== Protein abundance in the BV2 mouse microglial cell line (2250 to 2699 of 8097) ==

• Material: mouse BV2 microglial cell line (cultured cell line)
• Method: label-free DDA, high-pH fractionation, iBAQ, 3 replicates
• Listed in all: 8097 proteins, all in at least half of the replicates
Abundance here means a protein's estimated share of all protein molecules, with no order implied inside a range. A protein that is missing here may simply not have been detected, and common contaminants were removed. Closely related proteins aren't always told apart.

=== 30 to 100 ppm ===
• Aarsd1 (Alanyl-tRNA editing protein Aarsd1)
• Abcd1 (ATP-binding cassette sub-family D member 1)
• Abcd3 (ATP-binding cassette sub-family D member 3)
• Abi1 (Abl interactor 1)
• Abraxas2 (BRISC complex subunit Abraxas 2)
• Acad9 (Complex I assembly factor ACAD9, mitochondrial)
• Acod1 (Cis-aconitate decarboxylase)
• Acot8 (Acyl-coenzyme A thioesterase 8)
• Ado (2-aminoethanethiol dioxygenase)
• Adpgk (ADP-dependent glucokinase)
• Adprs (ADP-ribosylhydrolase ARH3)
• Afg2a (ATPase family gene 2 protein homolog A)
• Aga (N(4)-(beta-N-acetylglucosaminyl)-L-asparaginase)
• Agk (Acylglycerol kinase, mitochondrial)
• Aldh3a2 (Aldehyde dehydrogenase family 3 member A2)
• Alg2 (Alpha-1,3/1,6-mannosyltransferase ALG2)
• Alg5 (Dolichyl-phosphate beta-glucosyltransferase)
• Alkbh3 (Alpha-ketoglutarate-dependent dioxygenase alkB homolog 3)
• Aph1a (Gamma-secretase subunit APH-1A)
• Arfgef2 (Brefeldin A-inhibited guanine nucleotide-exchange protein 2)
• Arglu1 (Arginine and glutamate-rich protein 1)
• Arhgap17 (Rho GTPase-activating protein 17)
• Arhgap45 (Rho GTPase-activating protein 45)
• Arhgef7 (Rho guanine nucleotide exchange factor 7)
• Arih1 (E3 ubiquitin-protein ligase ARIH1)
• Armc10 (Armadillo repeat-containing protein 10)
• Atg12 (Ubiquitin-like protein ATG12)
• Atp13a1 (Endoplasmic reticulum transmembrane helix translocase)
• Atxn3 (Ataxin-3)
• B4galnt1 (Beta-1,4 N-acetylgalactosaminyltransferase 1)
• Babam2 (BRISC and BRCA1-A complex member 2)
• Bag1 (BAG family molecular chaperone regulator 1)
• Bcas3 (BCAS3 microtubule associated cell migration factor)
• Bccip (BRCA2 and CDKN1A-interacting protein)
• Bdh1 (D-beta-hydroxybutyrate dehydrogenase, mitochondrial)
• Blnk (B-cell linker protein)
• Bms1 (BMS1 homolog, ribosome assembly protein (Yeast))
• Bnip1 (Vesicle transport protein SEC20)
• Bphl (Serine hydrolase BPHL)
• Brcc3 (Lys-63-specific deubiquitinase BRCC36)
• Brox (BRO1 domain-containing protein BROX)
• Bud23 (18S rRNA (guanine-N(7))-methyltransferase)
• Carm1 (Histone-arginine methyltransferase CARM1)
• Casp7 (Caspase-7)
• Cast (Calpastatin)
• Cbr2 (Carbonyl reductase [NADPH] 2)
• Cc2d1b (Coiled-coil and C2 domain-containing protein 1B)
• Ccar1 (Cell division cycle and apoptosis regulator protein 1)
• Ccl24 (C-C motif chemokine 24)
• Cd300a (CMRF35-like molecule 8)
• Cdipt (CDP-diacylglycerol--inositol 3-phosphatidyltransferase)
• Cdk9 (Cyclin-dependent kinase 9)
• Cebpz (CCAAT/enhancer-binding protein zeta)
• Cenpv (Centromere protein V)
• Cers6 (Ceramide synthase 6)
• Cert1 (Ceramide transfer protein)
• Cherp (Calcium homeostasis endoplasmic reticulum protein)
• Chid1 (Chitinase domain-containing protein 1)
• Chp1 (Calcineurin B homologous protein 1)
• Clcn7 (H(+)/Cl(-) exchange transporter 7)
• Clec7a (C-type lectin domain family 7 member A)
• Clptm1 (Putative lipid scramblase CLPTM1)
• Clpx (ATP-dependent clpX-like chaperone, mitochondrial)
• Clybl (Citramalyl-CoA lyase, mitochondrial)
• Cnpy3 (Protein canopy homolog 3)
• Commd10 (COMM domain-containing protein 10)
• Commd7 (COMM domain-containing protein 7)
• Commd8 (COMM domain-containing protein 8)
• Commd9 (COMM domain-containing protein 9)
• Cox19 (Cytochrome c oxidase assembly protein COX19)
• Creb1 (Cyclic AMP-responsive element-binding protein 1)
• Crk (Adapter molecule crk)
• Ctbp2 (C-terminal-binding protein 2)
• Ctnnd1 (Catenin delta-1)
• Cul5 (Cullin-5)
• D8Ertd738e (Leydig cell tumor 10 kDa protein homolog)
• Dcaf13 (DDB1- and CUL4-associated factor 13)
• Dctn4 (Dynactin subunit 4)
• Ddx23 (Probable ATP-dependent RNA helicase DDX23)
• Ddx27 (Probable ATP-dependent RNA helicase DDX27)
• Ddx42 (ATP-dependent RNA helicase DDX42)
• Ddx47 (Probable ATP-dependent RNA helicase DDX47)
• Derl2 (Derlin-2)
• Dhdh (Trans-1,2-dihydrobenzene-1,2-diol dehydrogenase)
• Dhrs7 (Dehydrogenase/reductase SDR family member 7)
• Dip2b (Disco-interacting protein 2 homolog B)
• Dmac1 (Distal membrane-arm assembly complex protein 1)
• Dnajb1 (DnaJ homolog subfamily B member 1)
• Dnajc19 (Mitochondrial import inner membrane translocase subunit TIM14)
• Dock2 (Dedicator of cytokinesis protein 2)
• Dohh (Deoxyhypusine hydroxylase)
• Dph5 (Diphthine methyl ester synthase)
• Dtd2 (D-aminoacyl-tRNA deacylase 2)
• Dtymk (Thymidylate kinase)
• Dynlt3 (Dynein light chain Tctex-type 3)
• Echdc1 (Ethylmalonyl-CoA decarboxylase)
• Echdc3 (Enoyl-CoA hydratase domain-containing protein 3, mitochondrial)
• Edc4 (Enhancer of mRNA-decapping protein 4)
• Eea1 (Early endosome antigen 1)
• Eif2ak2 (Interferon-induced, double-stranded RNA-activated protein kinase)
• Eif2b5 (Translation initiation factor eIF2B subunit epsilon)
• Elmo1 (Engulfment and cell motility protein 1)
• Elovl1 (Very long chain fatty acid elongase 1)
• Elovl5 (Very long chain fatty acid elongase 5)
• Emc4 (ER membrane protein complex subunit 4)
• Eps15 (Epidermal growth factor receptor substrate 15)
• Eral1 (GTPase Era, mitochondrial)
• Erg28 (Ergosterol biosynthetic protein 28 homolog)
• Eri1 (3'-5' exoribonuclease 1)
• Esyt2 (Extended synaptotagmin-2)
• Etfdh (Electron transfer flavoprotein-ubiquinone oxidoreductase, mitochondrial)
• Exosc2 (Exosome complex component RRP4)
• Exosc5 (Exosome complex component RRP46)
• Exosc7 (Exosome complex exonuclease RRP42)
• Exosc9 (Exosome complex component RRP45)
• Faf1 (FAS-associated factor 1)
• Faim (Fas apoptotic inhibitory molecule 1)
• Fam114a2 (Protein FAM114A2)
• Fam98a (Protein FAM98A)
• Fbll1 (RNA 2'-O-methyltransferase FBLL1)
• Fbxo22 (F-box only protein 22)
• Fcf1 (rRNA-processing protein FCF1 homolog)
• Fcgr1 (High affinity immunoglobulin gamma Fc receptor I)
• Fcgr4 (Low affinity immunoglobulin gamma Fc region receptor III-A)
• Fdx1 (Adrenodoxin, mitochondrial)
• Fdxr (NADPH:adrenodoxin oxidoreductase, mitochondrial)
• Fhl3 (Four and a half LIM domains protein 3)
• Fip1l1 (Pre-mRNA 3'-end-processing factor FIP1)
• Fkbp5 (Peptidyl-prolyl cis-trans isomerase FKBP5)
• Flad1 (FAD synthase)
• Fmnl1 (Formin-like protein 1)
• Fmr1 (Fragile X messenger ribonucleoprotein 1)
• Fnbp1 (Formin-binding protein 1)
• Frg1 (Protein FRG1)
• Fyb1 (FYN-binding protein 1)
• Gadd45gip1 (Large ribosomal subunit protein mL64)
• Galns (N-acetylgalactosamine-6-sulfatase)
• Galnt7 (N-acetylgalactosaminyltransferase 7)
• Gar1 (H/ACA ribonucleoprotein complex subunit 1)
• Gcdh (Glutaryl-CoA dehydrogenase, mitochondrial)
• Gcn1 (Stalled ribosome sensor GCN1)
• Gcsh (Glycine cleavage system H protein, mitochondrial)
• Gemin5 (Gem-associated protein 5)
• Gfer (FAD-linked sulfhydryl oxidase ALR)
• Ggt7 (Glutathione hydrolase 7)
• Gmpr (GMP reductase 1)
• Gnaq (Guanine nucleotide-binding protein G(q) subunit alpha)
• Gnas (Guanine nucleotide-binding protein G(s) subunit alpha isoforms XLas)
• Golm1 (Golgi membrane protein 1)
• Gpd1l (Glycerol-3-phosphate dehydrogenase 1-like protein)
• Gripap1 (GRIP1-associated protein 1)
• Grk2 (Beta-adrenergic receptor kinase 1)
• Gtf2b (Transcription initiation factor IIB)
• Gtf2e2 (General transcription factor IIE subunit 2)
• Gtf2i (General transcription factor II-I)
• Hcfc1 (Host cell factor 1)
• Heatr3 (HEAT repeat-containing protein 3)
• Higd1a (HIG1 domain family member 1A, mitochondrial)
• Hip1 (Huntingtin-interacting protein 1)
• Hist2h2aa1/H2ac20 (Histone H2A type 2-A)
• Hmbs (Porphobilinogen deaminase)
• Hnrnpul1 (Heterogeneous nuclear ribonucleoprotein U-like protein 1)
• Hpgds (Hematopoietic prostaglandin D synthase)
• Hsd17b8 ((3R)-3-hydroxyacyl-CoA dehydrogenase)
• Ift25 (Intraflagellar transport protein 25 homolog)
• Ilvbl (2-hydroxyacyl-CoA lyase 2)
• Ipo11 (Importin-11)
• Irf2bp2 (Interferon regulatory factor 2-binding protein 2)
• Klc1 (Kinesin light chain 1)
• Kpna1 (Importin subunit alpha-5)
• Krr1 (KRR1 small subunit processome component homolog)
• Lcp2 (Lymphocyte cytosolic protein 2)
• Letm1 (Mitochondrial proton/calcium exchanger protein)
• Lgals9 (Galectin-9)
• Lig1 (DNA ligase 1)
• Lmnb2 (Lamin-B2)
• Lsm12 (Protein LSM12)
• Lss (Lanosterol synthase)
• Luc7l3 (Luc7-like protein 3)
• Lyn (Tyrosine-protein kinase Lyn)
• Man2a1 (Alpha-mannosidase 2)
• Map1lc3a (Microtubule-associated protein 1 light chain 3 alpha)
• Map1s (Microtubule-associated protein 1S)
• Map2k4 (Dual specificity mitogen-activated protein kinase kinase 4)
• Map4 (Microtubule-associated protein 4)
• Mapre2 (Microtubule-associated protein RP/EB family member 2)
• Mccc1 (Methylcrotonoyl-CoA carboxylase subunit alpha, mitochondrial)
• Mcts2 (Malignant T-cell-amplified sequence 2)
• Me1 (NADP-dependent malic enzyme)
• Mien1 (Migration and invasion enhancer 1)
• Mnat1 (CDK-activating kinase assembly factor MAT1)
• Mocs3 (Adenylyltransferase and sulfurtransferase MOCS3)
• Mospd2 (Motile sperm domain-containing protein 2)
• Mphosph10 (U3 small nucleolar ribonucleoprotein protein MPP10)
• Mroh1 (Maestro heat-like repeat-containing protein family member 1)
• Mrpl10 (Large ribosomal subunit protein uL10m)
• Mrpl17 (Large ribosomal subunit protein bL17m)
• Mrpl20 (Large ribosomal subunit protein bL20m)
• Mrpl3 (Large ribosomal subunit protein uL3m)
• Mrpl30 (Large ribosomal subunit protein uL30m)
• Mrpl32 (Large ribosomal subunit protein bL32m)
• Mrpl4 (Large ribosomal subunit protein uL4m)
• Mrpl44 (Large ribosomal subunit protein mL44)
• Mrpl45 (Large ribosomal subunit protein mL45)
• Mrpl49 (Large ribosomal subunit protein mL49)
• Mrpl50 (Large ribosomal subunit protein mL50)
• Mrpl55 (Large ribosomal subunit protein mL55)
• Mrps18a (Large ribosomal subunit protein mL66)
• Mrps2 (Small ribosomal subunit protein uS2m)
• Mrps21 (Small ribosomal subunit protein bS21m)
• Mrps31 (Small ribosomal subunit protein mS31)
• Mrps5 (Small ribosomal subunit protein uS5m)
• Mrps9 (Small ribosomal subunit protein uS9m)
• Msh2 (DNA mismatch repair protein Msh2)
• Msh6 (DNA mismatch repair protein Msh6)
• Mtch1 (Mitochondrial carrier homolog 1)
• Mtnd4 (NADH-ubiquinone oxidoreductase chain 4)
• Mtnd5 (NADH-ubiquinone oxidoreductase chain 5)
• Mtpap (Poly(A) RNA polymerase, mitochondrial)
• Myadm (Myeloid-associated differentiation marker)
• Mycbp (c-Myc-binding protein)
• Myl12b (Myosin regulatory light chain 12B)
• Myo1c (Unconventional myosin-Ic)
• Myo1f (Unconventional myosin-If)
• Naga (Alpha-N-acetylgalactosaminidase)
• Naglu (Alpha-N-acetylglucosaminidase)
• Nanp (N-acylneuraminate-9-phosphatase)
• Napsa (Napsin-A)
• Nckap1l (Nck-associated protein 1-like)
• Ndufaf2 (NADH dehydrogenase [ubiquinone] 1 alpha subcomplex assembly factor 2)
• Nhlrc3 (NHL repeat-containing protein 3)
• Nipsnap1 (Protein NipSnap homolog 1)
• Nipsnap2 (Protein NipSnap homolog 2)
• Nipsnap3b (Protein NipSnap homolog 3B)
• Nisch (Nischarin)
• Nle1 (Notchless protein homolog 1)
• Nmd3 (60S ribosomal export protein NMD3)
• Noc2l (Nucleolar complex protein 2 homolog)
• Noc3l (Nucleolar complex protein 3 homolog)
• Nol11 (Nucleolar protein 11)
• Nol6 (Nucleolar protein 6)
• Nop14 (Nucleolar protein 14)
• Npc1 (NPC intracellular cholesterol transporter 1)
• Nras (GTPase NRas)
• Nrbp1 (Nuclear receptor-binding protein)
• Nt5c3b (7-methylguanosine phosphate-specific 5'-nucleotidase)
• Ntpcr (Cancer-related nucleoside-triphosphatase homolog)
• Nubp1 (Cytosolic Fe-S cluster assembly factor NUBP1)
• Nudt16l1 (Tudor-interacting repair regulator protein)
• Nudt3 (Diphosphoinositol polyphosphate phosphohydrolase 1)
• Nudt9 (ADP-ribose pyrophosphatase, mitochondrial)
• Numa1 (Nuclear mitotic apparatus protein 1)
• Nup107 (Nuclear pore complex protein Nup107)
• Nup133 (Nuclear pore complex protein Nup133)
• Nup153 (Nuclear pore complex protein Nup153)
• Nxf1 (Nuclear RNA export factor 1)
• Oas1a (2'-5'-oligoadenylate synthase 1A)
• Oas3 (2'-5'-oligoadenylate synthase 3)
• Osbp (Oxysterol-binding protein 1)
• Otud6b (Deubiquitinase OTUD6B)
• Oxa1l (Mitochondrial inner membrane protein OXA1L)
• Pacc1 (Proton-activated chloride channel)
• Pald1 (Paladin)
• Papola (Poly(A) polymerase alpha)
• Parvb (Beta-parvin)
• Pbk (Lymphokine-activated killer T-cell-originated protein kinase)
• Pc (Pyruvate carboxylase, mitochondrial)
• Pcca (Propionyl-CoA carboxylase alpha chain, mitochondrial)
• Pctp (Phosphatidylcholine transfer protein)
• Pcyox1 (Prenylcysteine oxidase 1)
• Pcyt1a (Choline-phosphate cytidylyltransferase A)
• Pde12 (2',5'-phosphodiesterase 12)
• Pde6d (Retinal rod rhodopsin-sensitive cGMP 3',5'-cyclic phosphodiesterase subunit delta)
• Pdk1 ([Pyruvate dehydrogenase (acetyl-transferring)] kinase isozyme 1, mitochondrial)
• Pdk3 ([Pyruvate dehydrogenase (acetyl-transferring)] kinase isozyme 3, mitochondrial)
• Pef1 (Peflin)
• Pelo (Protein pelota homolog)
• Pf4 (Platelet factor 4)
• Pgm3 (Phosphoacetylglucosamine mutase)
• Pi4k2a (Phosphatidylinositol 4-kinase type 2-alpha)
• Pigs (GPI-anchor transamidase component PIGS)
• Plekhf2 (Pleckstrin homology domain-containing family F member 2)
• Plod1 (Procollagen-lysine,2-oxoglutarate 5-dioxygenase 1)
• Pofut1 (GDP-fucose protein O-fucosyltransferase 1)
• Poldip3 (Polymerase delta-interacting protein 3)
• Pole3 (DNA polymerase epsilon subunit 3)
• Polr2b (DNA-directed RNA polymerase II subunit RPB2)
• Polr2c (DNA-directed RNA polymerase II subunit RPB3)
• Polr2k (DNA-directed RNA polymerases I, II, and III subunit RPABC4)
• Pop1 (Processing of precursor 1, ribonuclease P/MRP family, (S. cerevisiae))
• Ppcs (Phosphopantothenate--cysteine ligase)
• Ppm1f (Protein phosphatase 1F)
• Ppme1 (Protein phosphatase methylesterase 1)
• Ppp1cb (Serine/threonine-protein phosphatase PP1-beta catalytic subunit)
• Ppp1cc (Serine/threonine-protein phosphatase PP1-gamma catalytic subunit)
• Ppp2r5d (Serine/threonine-protein phosphatase 2A 56 kDa regulatory subunit)
• Ppp3r1 (Calcineurin subunit B type 1)
• Ppwd1 (Peptidylprolyl isomerase domain and WD repeat-containing protein 1)
• Prrc2c (Protein PRRC2C)
• Prune1 (Exopolyphosphatase PRUNE1)
• Psip1 (PC4 and SFRS1-interacting protein)
• Psme3ip1 (PSME3-interacting protein)
• Ptcd3 (Small ribosomal subunit protein mS39)
• Ptpra (Receptor-type tyrosine-protein phosphatase alpha)
• Ptrhd1 (Putative peptidyl-tRNA hydrolase PTRHD1)
• Pus1 (Pseudouridylate synthase 1 homolog)
• Pus7 (Pseudouridylate synthase 7 homolog)
• Q6PIU9 (Uncharacterized protein FLJ45252 homolog)
• Q91V76 (Ester hydrolase C11orf54 homolog)
• Q9D937 (Uncharacterized protein C11orf98 homolog)
• Rab24 (Ras-related protein Rab-24)
• Rab3gap1 (Rab3 GTPase-activating protein catalytic subunit)
• Rab3gap2 (Rab3 GTPase-activating protein non-catalytic subunit)
• Rab5if (GEL complex subunit OPTI)
• Rbm28 (RNA-binding protein 28)
• Rbm47 (RNA-binding protein 47)
• Rbpj (Recombining binding protein suppressor of hairless)
• Rcl1 (RNA 3'-terminal phosphate cyclase-like protein)
• Rfk (Riboflavin kinase)
• Rgs10 (Regulator of G-protein signaling 10)
• Riox2 (Ribosomal oxygenase 2)
• Rmdn1 (Regulator of microtubule dynamics protein 1)
• Rmdn3 (Regulator of microtubule dynamics protein 3)
• Rpap3 (RNA polymerase II-associated protein 3)
• Rrm2 (Ribonucleoside-diphosphate reductase subunit M2)
• Rrp1 (Ribosomal RNA processing protein 1 homolog A)
• Rrp12 (RRP12-like protein)
• Rrp7a (Ribosomal RNA-processing protein 7 homolog A)
• Rrs1 (Ribosome biogenesis regulatory protein homolog)
• Rsl24d1 (Probable ribosome biogenesis protein RLP24)
• Rufy1 (RUN and FYVE domain-containing protein 1)
• Rwdd1 (RWD domain-containing protein 1)
• Safb (Scaffold attachment factor B1)
• Safb2 (Scaffold attachment factor B2)
• Sart1 (U4/U6.U5 tri-snRNP-associated protein 1)
• Scarb2 (Lysosome membrane protein 2)
• Scyl1 (N-terminal kinase-like protein)
• Sdhaf2 (Succinate dehydrogenase assembly factor 2, mitochondrial)
• Sec11c (Signal peptidase complex catalytic subunit SEC11C)
• Sec23a (Protein transport protein Sec23A)
• Sec24b (SEC24 homolog B, COPII coat complex component)
• Sec24d (SEC24 homolog D, COPII coat complex component)
• Seh1l (Nucleoporin SEH1)
• Sel1l (Protein sel-1 homolog 1)
• Sepsecs (O-phosphoseryl-tRNA(Sec) selenium transferase)
• Serpinb8 (Serpin B8)
• Setd3 (Actin-histidine N-methyltransferase)
• Setdb1 (Histone-lysine N-methyltransferase SETDB1)
• Sh3glb2 (Endophilin-B2)
• Sh3pxd2b (SH3 and PX domain-containing protein 2B)
• Sirt2 (NAD-dependent protein deacetylase sirtuin-2)
• Skap2 (Src kinase-associated phosphoprotein 2)
• Slc1a5 (Neutral amino acid transporter B(0))
• Slc30a7 (Zinc transporter 7)
• Slc35f6 (Solute carrier family 35 member F6)
• Slc39a7 (Zinc transporter SLC39A7)
• Slc66a3 (Solute carrier family 66 member 3)
• Smarcc2 (SWI/SNF complex subunit SMARCC2)
• Smc4 (Structural maintenance of chromosomes protein 4)
• Smchd1 (Structural maintenance of chromosomes flexible hinge domain-containing protein 1)
• Smn1 (Survival motor neuron protein)
• Snf8 (Vacuolar-sorting protein SNF8)
• Snx9 (Sorting nexin-9)
• Spart (Spartin)
• Spryd4 (SPRY domain-containing protein 4)
• Sqor (Sulfide:quinone oxidoreductase, mitochondrial)
• Srrm2 (Serine/arginine repetitive matrix protein 2)
• Stat1 (Signal transducer and activator of transcription 1)
• Stat3 (Signal transducer and activator of transcription 3)
• Stk3 (Serine/threonine-protein kinase 3)
• Strn (Striatin)
• Strn3 (Striatin-3)
• Stt3b (Dolichyl-diphosphooligosaccharide--protein glycosyltransferase subunit STT3B)
• Stx3 (Syntaxin-3)
• Stxbp5 (Syntaxin-binding protein 5)
• Supt5h (Transcription elongation factor SPT5)
• Szrd1 (SUZ RNA-binding domain-containing)
• Taco1 (Translational activator of cytochrome c oxidase 1)
• Tap2 (Antigen peptide transporter 2)
• Tcerg1 (Transcription elongation regulator 1)
• Tcof1 (Treacle protein)
• Thumpd3 (tRNA (guanine(6)-N(2))-methyltransferase THUMP3)
• Tjp2 (Tight junction protein 2)
• Tmed1 (Transmembrane emp24 domain-containing protein 1)
• Tmem109 (Voltage-gated monoatomic cation channel TMEM109)
• Tmem165 (Putative divalent cation/proton antiporter TMEM165)
• Tmem167a (Protein kish-A)
• Tmem41b (Transmembrane protein 41B)
• Tmod1 (Tropomodulin-1)
• Tmx3 (Protein disulfide-isomerase TMX3)
• Tnfaip8 (Tumor necrosis factor alpha-induced protein 8)
• Tns3 (Tensin-3)
• Tomm22 (Mitochondrial import receptor subunit TOM22 homolog)
• Top2a (DNA topoisomerase 2-alpha)
• Top2b (DNA topoisomerase 2-beta)
• Tor1aip1 (Torsin-1A-interacting protein 1)
• Tpm1 (Tropomyosin alpha-1 chain)
• Trappc2l (Trafficking protein particle complex subunit 2-like protein)
• Trappc4 (Trafficking protein particle complex subunit 4)
• Trim25 (E3 ubiquitin/ISG15 ligase TRIM25)
• Trmt1 (tRNA (guanine(26)-N(2))-dimethyltransferase)
• Trmt6 (tRNA (adenine(58)-N(1))-methyltransferase non-catalytic subunit TRM6)
• Trpv2 (Transient receptor potential cation channel subfamily V member 2)
• Tsg101 (Tumor susceptibility gene 101 protein)
• Tspo (Translocator protein)
• Tsr2 (Pre-rRNA-processing protein TSR2 homolog)
• Ttc9c (Tetratricopeptide repeat protein 9C)
• Txnl4a (Thioredoxin-like protein 4A)
• Txnrd2 (Thioredoxin reductase 2, mitochondrial)
• Uba5 (Ubiquitin-like modifier-activating enzyme 5)
• Ube2f (NEDD8-conjugating enzyme UBE2F)
• Ube2z (Ubiquitin-conjugating enzyme E2 Z)
• Ube3a (Ubiquitin-protein ligase E3A)
• Ube4b (Ubiquitin conjugation factor E4 B)
• Ubl5 (Ubiquitin-like protein 5)
• Uchl1 (Ubiquitin carboxyl-terminal hydrolase isozyme L1)
• Uck2 (Uridine-cytidine kinase 2)
• Unc119 (Protein unc-119 homolog A)
• Unc93b1 (Protein unc-93 homolog B1)
• Uqcc1 (Ubiquinol-cytochrome c reductase complex assembly factor 1)
• Usp39 (Ubiquitin carboxyl-terminal hydrolase 39)
• Usp4 (Ubiquitin carboxyl-terminal hydrolase 4)
• Usp9x (Ubiquitin carboxyl-terminal hydrolase 9X)
• Utp14a (U3 small nucleolar RNA-associated protein 14 homolog A)
• Utp18 (U3 small nucleolar RNA-associated protein 18 homolog)
• Utp3 (Something about silencing protein 10)
• Utp4 (U3 small nucleolar RNA-associated protein 4 homolog)
• Vmp1 (Vacuole membrane protein 1)
• Vps18 (Vacuolar protein sorting-associated protein 18 homolog)
• Vps26b (Vacuolar protein sorting-associated protein 26B)
• Vps28 (Vacuolar protein sorting-associated protein 28 homolog)
• Vps45 (Vacuolar protein sorting-associated protein 45)
• Vps51 (Vacuolar protein sorting-associated protein 51 homolog)
• Vti1a (Vesicle transport through interaction with t-SNAREs homolog 1A)
• Washc3 (WASH complex subunit 3)
• Wdr26 (WD repeat-containing protein 26)
• Wdr36 (WD repeat domain 36)
• Wdr46 (WD repeat-containing protein 46)
• Wdr75 (WD repeat-containing protein 75)
• Wdr81 (WD repeat-containing protein 81)
• Wnk1 (Serine/threonine-protein kinase WNK1)
• Xpo7 (Exportin-7)
• Xrcc6 (X-ray repair cross-complementing protein 6)
• Yif1a (Protein YIF1A)
• Yif1b (Protein YIF1B)
• Ythdf2 (YTH domain-containing family protein 2)
• Zbtb8os (Protein archease)
• Zfpl1 (Zinc finger protein-like 1)
• Znf330 (Zinc finger protein 330)
• Zranb2 (Zinc finger Ran-binding domain-containing protein 2)